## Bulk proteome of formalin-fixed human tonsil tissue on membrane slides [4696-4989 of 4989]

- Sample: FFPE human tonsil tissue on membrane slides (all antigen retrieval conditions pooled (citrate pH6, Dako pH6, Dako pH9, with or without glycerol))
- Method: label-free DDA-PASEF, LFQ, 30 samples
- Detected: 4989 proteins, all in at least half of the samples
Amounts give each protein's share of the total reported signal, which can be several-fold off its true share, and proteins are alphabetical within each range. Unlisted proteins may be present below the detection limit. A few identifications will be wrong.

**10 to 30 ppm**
- AFAP1L2
- AGPAT3
- ANAPC1
- ANKS1A
- ANKZF1
- APOBEC3B
- ARID4A
- ARSA
- ATP11C
- BAZ1A
- BCL3
- BPTF
- BRAT1
- CACTIN
- CARD19
- CCM2
- CD109
- CDK13
- CDK2AP1/CDK2AP2
- CDK4
- CEP57
- CFP
- CLASRP
- COA6
- COMMD6
- CRADD
- CTBP2
- DENND4C
- DERL3
- DES
- DLG3
- DOCK7
- DOP1B
- DPH1
- DYNLT1
- DYRK1A/DYRK1B
- EARS2
- EFNB2
- EHHADH
- ELP4
- EML1
- EPB41L5
- ERC1
- F9
- FADS2
- FHL3
- FLG2
- GDAP2
- GFM2
- GIMAP8
- GINS3
- GNL2
- GUCY1B1
- HERC2
- HMBS
- HTATIP2
- ICAM2
- IGFLR1
- IMPACT
- INTS11
- INTS2
- JMJD6
- KCTD21/KCTD1
- KIF3A
- KMT2A
- LIMK1
- LSG1
- LSM14B
- MEF2B
- MIS12
- MMTAG2
- MPV17
- MRM3
- MRPL10
- MRPS18A
- NAAA
- NCKIPSD
- NEDD1
- NFKBIA
- NIN
- NME6
- NOL11
- NOL3
- NPL
- NSMCE1
- ORC3
- OXSM
- PARS2
- PDK1
- PHC3
- PIKFYVE
- PLEKHA7
- PLOD1
- PMF1
- POLR2G
- PPFIA1
- PPP4R1
- PPTC7
- PRAG1
- PRKCH
- PROS1
- PRPF18
- RAB29
- RAB2B
- RASAL1
- RHBDF2
- RMND5A
- RNGTT
- RPP30
- RPUSD2
- RTN4IP1
- SAAL1
- SELENOT
- SENP1
- SENP7
- SERPINB12
- SHFL
- SLAMF6
- SLBP
- SOS1
- SPC24
- SPECC1L
- SPEN
- SRBD1
- STIM2
- TACC2
- TARBP2
- TDP2
- TEP1
- THTPA
- TMF1
- TMOD1
- TNRC6B
- TRIM32
- TTC38
- TTC4
- TUBGCP6
- UQCR10
- URB1
- USP19
- UTP11
- UTP23
- VSIG10L
- ZMIZ2
- ZMYND11
- ZNF512B
- ZNF787

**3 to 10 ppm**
- AFG2A
- AGPAT5
- AIF1
- ANKRD17
- ANO6
- ARL2
- ARMC1
- ARRB1
- ATF7
- AUP1
- AURKB
- BSDC1
- C2CD2
- C5orf22
- CASC3
- CASP14
- CCDC82
- CCNDBP1
- CDKN2A/CDKN2B
- CHD1L
- CHD3
- CHUK
- CIAO3
- COMMD9
- COX15
- CPEB2
- CRTC3
- DCAF5
- DGUOK
- DNAJA4
- DNAJC1
- DSC1
- DTWD2
- ELF2
- ENDOU
- ERCC4
- EXOC6B
- FARP2
- FLG
- FOXJ3
- FOXK1
- FSTL1
- GANC
- GFAP
- GTF2H1
- GTPBP6
- HAUS1
- HDHD3
- HELZ
- HIRIP3
- HLA-DMA
- HSCB
- HSPA4L
- HTRA1
- IKBKE
- ITPRID2
- JADE2
- KBTBD4
- KDM5A
- KLF12/KLF3
- KPRP
- KRT23
- LILRB4
- LPL
- LRRK2
- LY6D
- MAN2C1
- MAPKAP1
- MDM4
- MED15
- MED24
- MOCS2
- MPP7
- MRPS24
- MST1R
- MTMR3
- NEMF
- NISCH
- NKTR
- NOM1
- OGFRL1
- PAK1
- PATL1
- PDCD2
- PEAK1
- PEG3
- PHACTR4
- PIGS
- PIP
- PIP5K1C
- PLA2G2D
- PLCH1/PLCH2
- PLSCR3
- PLXNA1/PLXNA3
- PM20D2
- PNPLA8
- POLE3
- POLR1E
- POU2F2
- PRKD3
- PSAT1
- RAB34
- RAB39B
- RARRES2
- REXO2
- RFXAP
- RNASEL
- RNF2
- RPAP2
- RSBN1L
- RXRB/RXRA/RXRG
- SAMD9L
- SERPINB3
- SH2B2
- SLC12A4
- SLC16A7
- SLC4A7
- SMAD4
- SPAST
- TAF6
- TCAF2
- TCEAL4
- TGM5
- TIMM10
- TMLHE
- TTC27
- UBE2C
- UMAD1
- UPF3A
- UPP1
- USP28
- UXS1
- VMA22
- WDR24
- WDR59
- YEATS4
- YY1AP1
- ZFAND1
- ZNF593
- ZNF800

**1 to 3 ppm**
- AP5B1
- ARG1
- ARHGAP31
- FBXL8
- MLLT6
- TRIO

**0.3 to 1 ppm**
- CNN1